# Pseudomonas putida pcaF-I (3-oxoadipyl-CoA thiolase)

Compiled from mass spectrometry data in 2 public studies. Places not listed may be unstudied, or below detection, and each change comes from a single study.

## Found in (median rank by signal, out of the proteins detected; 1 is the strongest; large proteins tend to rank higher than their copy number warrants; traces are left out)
• cultured cells — no. 1200 of 3700 (1 study)

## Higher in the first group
• Pseudomonas putida KT2440 cells in early exponential growth | 30 mM NaF vs no NaF in PP_3125 deletion | 23x (n=3)
• Pseudomonas putida KT2440 cells in early exponential growth | 0.2 mM NaF vs no NaF in crcB deletion | 20x (n=3)